**ATP6V1A – V-type proton ATPase catalytic subunit A in Felis catus**

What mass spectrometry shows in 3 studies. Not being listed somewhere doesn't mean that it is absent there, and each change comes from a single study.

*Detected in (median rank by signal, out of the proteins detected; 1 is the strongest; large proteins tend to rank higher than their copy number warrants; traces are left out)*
  brain  no. 27 of 1300 (1 study)
  renal cortex  no. 130 of 2600 (1 study)
  renal medulla  no. 180 of 2400 (1 study)
  oocytes  no. 760 of 3200 (1 study)